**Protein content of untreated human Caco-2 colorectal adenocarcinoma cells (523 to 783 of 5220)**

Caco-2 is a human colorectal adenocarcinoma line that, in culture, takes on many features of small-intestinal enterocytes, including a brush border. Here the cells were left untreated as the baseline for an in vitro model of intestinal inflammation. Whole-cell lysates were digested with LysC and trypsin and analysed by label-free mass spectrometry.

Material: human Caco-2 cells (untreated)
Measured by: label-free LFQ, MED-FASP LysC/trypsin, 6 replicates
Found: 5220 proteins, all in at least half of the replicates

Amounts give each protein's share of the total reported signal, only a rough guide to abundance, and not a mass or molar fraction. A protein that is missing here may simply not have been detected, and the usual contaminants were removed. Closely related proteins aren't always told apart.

523. Large ribosomal subunit protein uL29 (RPL35) — 0.041%
524. Sulfotransferase 1A4 (SULT1A4/SULT1A3) — 0.041%
525. Dynein light chain 2, cytoplasmic (DYNLL2) — 0.04%
526. Dynamin-2 (DNM2) — 0.04%
527. Treacle protein (TCOF1) — 0.04%
528. Replication protein A 70 kDa DNA-binding subunit (RPA1) — 0.04%
529. Lipopolysaccharide-responsive and beige-like anchor protein (LRBA) — 0.04%
530. Leucine-rich repeat-containing protein 59 (LRRC59) — 0.04%
531. Small ribosomal subunit protein eS25 (RPS25) — 0.04%
532. Carbamoyl-phosphate synthase [ammonia], mitochondrial (CPS1) — 0.04%
533. Aspartyl aminopeptidase (DNPEP) — 0.04%
534. Methanethiol oxidase (SELENBP1) — 0.04%
535. Isovaleryl-CoA dehydrogenase, mitochondrial (IVD) — 0.04%
536. Diablo IAP-binding mitochondrial protein (DIABLO) — 0.04%
537. CDGSH iron-sulfur domain-containing protein 1 (CISD1) — 0.04%
538. Phenazine biosynthesis-like domain-containing protein (PBLD) — 0.04%
539. Glycogen debranching enzyme (AGL) — 0.04%
540. ATP synthase F(1) complex subunit gamma, mitochondrial (ATP5F1C) — 0.04%
541. Succinate dehydrogenase [ubiquinone] iron-sulfur subunit, mitochondrial (SDHB) — 0.039%
542. Platelet-activating factor acetylhydrolase IB subunit beta (PAFAH1B1) — 0.039%
543. Syntaxin-binding protein 2 (STXBP2) — 0.039%
544. Enoyl-CoA delta isomerase 1, mitochondrial (ECI1) — 0.039%
545. Basal cell adhesion molecule (BCAM) — 0.039%
546. ATP-dependent translocase ABCB1 (ABCB1) — 0.039%
547. Xaa-Pro aminopeptidase 1 (XPNPEP1) — 0.039%
548. 26S proteasome non-ATPase regulatory subunit 1 (PSMD1) — 0.039%
549. ATP-dependent 6-phosphofructokinase, muscle type (PFKM) — 0.039%
550. Mitochondrial 2-oxoglutarate/malate carrier protein (SLC25A11) — 0.039%
551. AP-1 complex subunit gamma-1 (AP1G1) — 0.039%
552. Serine/threonine-protein phosphatase PP1-alpha catalytic subunit (PPP1CA) — 0.039%
553. L-xylulose reductase (DCXR) — 0.039%
554. ADP/ATP translocase 2 (SLC25A5) — 0.039%
555. Heterogeneous nuclear ribonucleoproteins C1/C2 (HNRNPC) — 0.039%
556. Guanidino acid hydrolase, mitochondrial (AGMAT) — 0.039%
557. Proteasome activator complex subunit 2 (PSME2) — 0.039%
558. Lamina-associated polypeptide 2, isoform alpha (TMPO) — 0.039%
559. Serine/arginine-rich splicing factor 3 (SRSF3) — 0.039%
560. General vesicular transport factor p115 (USO1) — 0.039%
561. Melanotransferrin (MELTF) — 0.039%
562. Nuclear mitotic apparatus protein 1 (NUMA1) — 0.038%
563. Lactadherin (MFGE8) — 0.038%
564. Hydroxymethylglutaryl-CoA synthase, mitochondrial (HMGCS2) — 0.038%
565. Proteasome subunit beta type-4 (PSMB4) — 0.038%
566. ATP-dependent RNA helicase DDX1 (DDX1) — 0.038%
567. UDP-glucose 4-epimerase (GALE) — 0.038%
568. DNA damage-binding protein 1 (DDB1) — 0.038%
569. Large ribosomal subunit protein uL24 (RPL26) — 0.038%
570. Small ribosomal subunit protein eS26 (RPS26/RPS26P11) — 0.038%
571. UDP-glucose 6-dehydrogenase (UGDH) — 0.037%
572. WD repeat-containing protein 1 (WDR1) — 0.037%
573. Sushi domain-containing protein 2 (SUSD2) — 0.037%
574. Dihydropyrimidinase-related protein 2 (DPYSL2) — 0.037%
575. Large ribosomal subunit protein uL6 (RPL9) — 0.037%
576. AP-2 complex subunit beta (AP2B1) — 0.037%
577. Large ribosomal subunit protein eL32 (RPL32) — 0.037%
578. Splicing factor U2AF 65 kDa subunit (U2AF2) — 0.037%
579. Small ribosomal subunit protein eS7 (RPS7) — 0.037%
580. Lysosome membrane protein 2 (SCARB2) — 0.037%
581. Argininosuccinate lyase (ASL) — 0.037%
582. Proteasome subunit alpha type-4 (PSMA4) — 0.037%
583. 14 kDa phosphohistidine phosphatase (PHPT1) — 0.037%
584. F-actin-capping protein subunit beta (CAPZB) — 0.036%
585. RuvB-like 2 (RUVBL2) — 0.036%
586. 3-mercaptopyruvate sulfurtransferase (MPST) — 0.036%
587. WD repeat and FYVE domain-containing protein 1 (WDFY1) — 0.036%
588. Asparagine--tRNA ligase, cytoplasmic (NARS1) — 0.036%
589. Intestinal-type alkaline phosphatase (ALPI) — 0.036%
590. DNA topoisomerase 1 (TOP1) — 0.036%
591. Aminopeptidase N (ANPEP) — 0.036%
592. Spermatogenesis-associated protein 20 (SPATA20) — 0.036%
593. Purine nucleoside phosphorylase (PNP) — 0.036%
594. Phosphatidylinositol-binding clathrin assembly protein (PICALM) — 0.036%
595. Large ribosomal subunit protein uL15 (RPL27A) — 0.036%
596. Cation-independent mannose-6-phosphate receptor (IGF2R) — 0.036%
597. 2-oxoglutarate dehydrogenase complex component E1 (OGDH) — 0.036%
598. Myosin regulatory light chain 12A (MYL12A/MYL12B) — 0.036%
599. Isocitrate dehydrogenase [NADP], mitochondrial (IDH2) — 0.036%
600. Nucleolar RNA helicase 2 (DDX21) — 0.035%
601. Eukaryotic translation initiation factor 2 subunit 1 (EIF2S1) — 0.035%
602. C-1-tetrahydrofolate synthase, cytoplasmic (MTHFD1) — 0.035%
603. Ubiquitin-conjugating enzyme E2 N (UBE2N) — 0.035%
604. Procollagen-lysine,2-oxoglutarate 5-dioxygenase 2 (PLOD2) — 0.035%
605. Oxaloacetate tautomerase FAHD1, mitochondrial (FAHD1) — 0.035%
606. Lysine--tRNA ligase (KARS1) — 0.035%
607. Ras-related C3 botulinum toxin substrate 1 (RAC1) — 0.035%
608. Vinculin (VCL) — 0.035%
609. Phosphoacetylglucosamine mutase (PGM3) — 0.035%
610. 26S proteasome regulatory subunit 8 (PSMC5) — 0.035%
611. 1-phosphatidylinositol 4,5-bisphosphate phosphodiesterase beta-3 (PLCB3) — 0.035%
612. Splicing factor 3A subunit 1 (SF3A1) — 0.035%
613. NAD(P) transhydrogenase, mitochondrial (NNT) — 0.035%
614. Ubiquitin-fold modifier 1 (UFM1) — 0.035%
615. Methionine--tRNA ligase, cytoplasmic (MARS1) — 0.034%
616. Lysophosphatidylcholine acyltransferase 2 (LPCAT2) — 0.034%
617. Small ribosomal subunit protein eS27 (RPS27) — 0.034%
618. Alpha-adducin (ADD1) — 0.034%
619. Large ribosomal subunit protein uL13 (RPL13A) — 0.034%
620. Galactokinase (GALK1) — 0.034%
621. Endoribonuclease LACTB2 (LACTB2) — 0.034%
622. NADPH:adrenodoxin oxidoreductase, mitochondrial (FDXR) — 0.034%
623. Sickle tail protein homolog (KIAA1217) — 0.034%
624. Pyruvate dehydrogenase E1 component subunit alpha, somatic form, mitochondrial (PDHA1) — 0.034%
625. 3-ketoacyl-CoA thiolase, peroxisomal (ACAA1) — 0.034%
626. NSFL1 cofactor p47 (NSFL1C) — 0.034%
627. Dipeptidyl peptidase 3 (DPP3) — 0.034%
628. Lysophospholipid acyltransferase 5 (LPCAT3) — 0.034%
629. Heterogeneous nuclear ribonucleoprotein U-like protein 2 (HNRNPUL2) — 0.034%
630. Phenylalanine--tRNA ligase beta subunit (FARSB) — 0.034%
631. Glycerol-3-phosphate dehydrogenase, mitochondrial (GPD2) — 0.034%
632. Heterogeneous nuclear ribonucleoprotein A0 (HNRNPA0) — 0.034%
633. Surfeit locus protein 4 (SURF4) — 0.034%
634. High mobility group protein B1 (HMGB1/HMGB1P1) — 0.034%
635. Hydroxysteroid dehydrogenase-like protein 2 (HSDL2) — 0.033%
636. Histamine N-methyltransferase (HNMT) — 0.033%
637. Y-box-binding protein 1 (YBX1) — 0.033%
638. Serine/arginine-rich splicing factor 1 (SRSF1) — 0.033%
639. Gamma-adducin (ADD3) — 0.033%
640. Mitogen-activated protein kinase 1 (MAPK1) — 0.033%
641. Copine-3 (CPNE3) — 0.033%
642. Cytoskeleton-associated protein 5 (CKAP5) — 0.033%
643. Junctional adhesion molecule A (F11R) — 0.033%
644. 7-dehydrocholesterol reductase (DHCR7) — 0.033%
645. Elongation factor 1-beta (EEF1B2) — 0.033%
646. Peptidyl-prolyl cis-trans isomerase FKBP1A (FKBP1A) — 0.033%
647. Ubiquitin thioesterase OTUB1 (OTUB1) — 0.033%
648. Far upstream element-binding protein 2 (KHSRP) — 0.033%
649. Periplakin (PPL) — 0.033%
650. Pyruvate carboxylase, mitochondrial (PC) — 0.033%
651. Vesicular integral-membrane protein VIP36 (LMAN2) — 0.033%
652. Phosphoserine phosphatase (PSPH) — 0.033%
653. Glutathione reductase, mitochondrial (GSR) — 0.033%
654. Radixin (RDX) — 0.032%
655. NADP-dependent malic enzyme (ME1) — 0.032%
656. Epithelial cell adhesion molecule (EPCAM) — 0.032%
657. Acyl-CoA dehydrogenase family member 11 (ACAD11) — 0.032%
658. Plasma membrane calcium-transporting ATPase 1 (ATP2B1) — 0.032%
659. Transforming protein RhoA (RHOA) — 0.032%
660. Protein TFG (TFG) — 0.032%
661. NAD(P)H-hydrate epimerase (NAXE) — 0.032%
662. 26S proteasome non-ATPase regulatory subunit 13 (PSMD13) — 0.032%
663. Eukaryotic translation initiation factor 5A-1 (EIF5A/EIF5AL1) — 0.032%
664. Cytochrome b-c1 complex subunit Rieske, mitochondrial (UQCRFS1/UQCRFS1P1) — 0.032%
665. Ras-related protein Rab-14 (RAB14) — 0.032%
666. Inositol-3-phosphate synthase 1 (ISYNA1) — 0.032%
667. Large ribosomal subunit protein uL5 (RPL11) — 0.032%
668. Ubiquitin carboxyl-terminal hydrolase 9X (USP9X) — 0.032%
669. Threonine--tRNA ligase 1, cytoplasmic (TARS1) — 0.032%
670. Glutaredoxin-1 (GLRX) — 0.032%
671. Serrate RNA effector molecule homolog (SRRT) — 0.032%
672. Large ribosomal subunit protein uL22 (RPL17) — 0.032%
673. Diacylglycerol O-acyltransferase 1 (DGAT1) — 0.032%
674. Cingulin (CGN) — 0.031%
675. Galectin-2 (LGALS2) — 0.031%
676. Erlin-2 (ERLIN2) — 0.031%
677. Transcription factor A, mitochondrial (TFAM) — 0.031%
678. Stomatin-like protein 2, mitochondrial (STOML2) — 0.031%
679. Malate dehydrogenase, cytoplasmic (MDH1) — 0.031%
680. Chromodomain-helicase-DNA-binding protein 4 (CHD4) — 0.031%
681. RNA-splicing ligase RtcB homolog (RTCB) — 0.031%
682. Ras GTPase-activating protein-binding protein 1 (G3BP1) — 0.031%
683. E3 ubiquitin-protein ligase HERC2 (HERC2) — 0.031%
684. Beta-glucuronidase (GUSB) — 0.031%
685. Heterogeneous nuclear ribonucleoprotein A1 (HNRNPA1/HNRNPA1L3/HNRNPA1L2) — 0.031%
686. Eukaryotic translation initiation factor 5B (EIF5B) — 0.031%
687. Isochorismatase domain-containing protein 1 (ISOC1) — 0.03%
688. Coronin-1C (CORO1C) — 0.03%
689. Very-long-chain 3-oxoacyl-CoA reductase (HSD17B12) — 0.03%
690. Superoxide dismutase [Mn], mitochondrial (SOD2) — 0.03%
691. Vesicle-associated membrane protein-associated protein A (VAPA) — 0.03%
692. Pre-mRNA-processing factor 19 (PRPF19) — 0.03%
693. Cytochrome b-c1 complex subunit 8 (UQCRQ) — 0.03%
694. Leucine-rich repeat-containing protein 47 (LRRC47) — 0.03%
695. Proteasome subunit beta type-2 (PSMB2) — 0.03%
696. Flavin reductase (NADPH) (BLVRB) — 0.03%
697. ADP-ribosylation factor 4 (ARF4) — 0.03%
698. Thioredoxin domain-containing protein 17 (TXNDC17) — 0.03%
699. Reactive oxygen species modulator 1 (ROMO1) — 0.03%
700. Myosin light polypeptide 6 (MYL6) — 0.03%
701. Cytochrome b5 type B (CYB5B) — 0.03%
702. U1 small nuclear ribonucleoprotein 70 kDa (SNRNP70) — 0.029%
703. Non-POU domain-containing octamer-binding protein (NONO) — 0.029%
704. Activated RNA polymerase II transcriptional coactivator p15 (SUB1) — 0.029%
705. 26S proteasome regulatory subunit 10B (PSMC6) — 0.029%
706. Glutathione hydrolase 1 proenzyme (GGT1/GGT2P/GGT3P) — 0.029%
707. Stomatin (STOM) — 0.029%
708. Long-chain fatty acid transport protein 2 (SLC27A2) — 0.029%
709. Sorting nexin-2 (SNX2) — 0.029%
710. 5-hydroxymethyl-dUMP N-hydrolase (DNPH1) — 0.029%
711. C-Jun-amino-terminal kinase-interacting protein 4 (SPAG9) — 0.029%
712. Phosphatidylinositol-3-phosphatase SAC1 (SACM1L) — 0.029%
713. Lipoma-preferred partner (LPP) — 0.029%
714. Sorting nexin-3 (SNX3) — 0.029%
715. Anterior gradient protein 2 homolog (AGR2) — 0.029%
716. Cytochrome c1, heme protein, mitochondrial (CYC1) — 0.029%
717. 3-hydroxyisobutyryl-CoA hydrolase, mitochondrial (HIBCH) — 0.029%
718. Non-selective voltage-gated ion channel VDAC3 (VDAC3) — 0.029%
719. Scaffold attachment factor B1 (SAFB) — 0.029%
720. E3 SUMO-protein ligase RanBP2 (RANBP2) — 0.029%
721. High mobility group protein HMG-I/HMG-Y (HMGA1) — 0.028%
722. Saccharopine dehydrogenase-like oxidoreductase (SCCPDH) — 0.028%
723. Heat shock protein 105 kDa (HSPH1) — 0.028%
724. Peroxiredoxin-4 (PRDX4) — 0.028%
725. Tropomyosin alpha-1 chain (TPM1) — 0.028%
726. NADH dehydrogenase [ubiquinone] 1 alpha subcomplex subunit 9, mitochondrial (NDUFA9) — 0.028%
727. Glutaredoxin-3 (GLRX3) — 0.028%
728. Translin (TSN) — 0.028%
729. Eukaryotic translation initiation factor 3 subunit L (EIF3L) — 0.028%
730. Pyruvate dehydrogenase E1 component subunit beta, mitochondrial (PDHB) — 0.028%
731. Heterochromatin protein 1-binding protein 3 (HP1BP3) — 0.028%
732. Guanine nucleotide-binding protein subunit alpha-11 (GNA11) — 0.028%
733. Probable serine carboxypeptidase CPVL (CPVL) — 0.028%
734. Peripheral plasma membrane protein CASK (CASK) — 0.028%
735. Haloacid dehalogenase-like hydrolase domain-containing 5 (HDHD5) — 0.028%
736. Serine hydroxymethyltransferase, mitochondrial (SHMT2) — 0.028%
737. IST1 homolog (IST1) — 0.028%
738. Protein SET (SET) — 0.028%
739. Homogentisate 1,2-dioxygenase (HGD) — 0.028%
740. 3-hydroxyisobutyrate dehydrogenase, mitochondrial (HIBADH) — 0.027%
741. Annexin A11 (ANXA11) — 0.027%
742. Actin-related protein 2/3 complex subunit 4 (ARPC4) — 0.027%
743. V-type proton ATPase subunit G 1 (ATP6V1G1) — 0.027%
744. Inorganic pyrophosphatase 2, mitochondrial (PPA2) — 0.027%
745. RNA-binding motif protein, X chromosome (RBMX) — 0.027%
746. Septin-7 (SEPTIN7) — 0.027%
747. Serpin B6 (SERPINB6) — 0.027%
748. Cell cycle and apoptosis regulator protein 2 (CCAR2) — 0.027%
749. Lanosterol synthase (LSS) — 0.027%
750. Golgi resident protein GCP60 (ACBD3) — 0.027%
751. Proto-oncogene tyrosine-protein kinase Src (SRC) — 0.027%
752. Profilin-2 (PFN2) — 0.027%
753. Eukaryotic translation initiation factor 4H (EIF4H) — 0.027%
754. Mannose-6-phosphate isomerase (MPI) — 0.027%
755. Golgi-specific brefeldin A-resistance guanine nucleotide exchange factor 1 (GBF1) — 0.027%
756. Transportin-1 (TNPO1) — 0.027%
757. Serine/threonine-protein phosphatase 6 regulatory subunit 3 (PPP6R3) — 0.027%
758. Calpain-1 catalytic subunit (CAPN1) — 0.027%
759. Membrane-associated progesterone receptor component 1 (PGRMC1) — 0.027%
760. Hydroxymethylglutaryl-CoA lyase, mitochondrial (HMGCL) — 0.027%
761. Small ribosomal subunit protein eS28 (RPS28) — 0.027%
762. Protein phosphatase methylesterase 1 (PPME1) — 0.027%
763. ATP-dependent RNA helicase DDX19B (DDX19B) — 0.027%
764. Glutamine--tRNA ligase (QARS1) — 0.027%
765. Pyrroline-5-carboxylate reductase 1, mitochondrial (PYCR1) — 0.026%
766. Glycerol-3-phosphate dehydrogenase [NAD(+)], cytoplasmic (GPD1) — 0.026%
767. Nicotinamide phosphoribosyltransferase (NAMPT) — 0.026%
768. Long-chain-fatty-acid--CoA ligase 5 (ACSL5) — 0.026%
769. Host cell factor 1 (HCFC1) — 0.026%
770. Amine oxidase [flavin-containing] B (MAOB) — 0.026%
771. CD2-associated protein (CD2AP) — 0.026%
772. V-type proton ATPase subunit B, brain isoform (ATP6V1B2) — 0.026%
773. Peroxisomal acyl-coenzyme A oxidase 1 (ACOX1) — 0.026%
774. Eukaryotic translation initiation factor 3 subunit C (EIF3C/EIF3CL) — 0.026%
775. Proteasome subunit alpha type-2 (PSMA2) — 0.026%
776. Cellular retinoic acid-binding protein 1 (CRABP1) — 0.026%
777. Proteasome subunit alpha type-5 (PSMA5) — 0.026%
778. Transmembrane 9 superfamily member 4 (TM9SF4) — 0.026%
779. Lysosomal alpha-mannosidase (MAN2B1) — 0.026%
780. Cytoplasmic FMR1-interacting protein 1 (CYFIP1) — 0.026%
781. Regucalcin (RGN) — 0.026%
782. Scavenger receptor class B member 1 (SCARB1) — 0.026%
783. Acyl-coenzyme A thioesterase 1 (ACOT1/ACOT2) — 0.026%